== Gallus gallus SRGAP2 (SLIT-ROBO Rho GTPase-activating protein 2) ==

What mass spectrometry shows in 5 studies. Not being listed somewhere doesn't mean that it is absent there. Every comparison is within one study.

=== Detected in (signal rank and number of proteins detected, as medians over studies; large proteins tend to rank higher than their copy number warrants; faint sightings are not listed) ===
liver  #400 of 5300 (1 study)
brain  #1000 of 6300 (1 study)
embryonic fibroblasts  #1300 of 2300 (1 study)
bursa of Fabricius (Gallus gallus with Reticuloendotheliosis virus)  #2600 of 5600 (1 study)
chondrogenic micromass culture  #3100 of 5900 (1 study)

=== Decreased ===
day 6 vs day 1 of chondrogenic culture, in chondrogenic micromass cultures from chicken embryonic limb bud chondroprogenitor cells: 1.5x (n=3)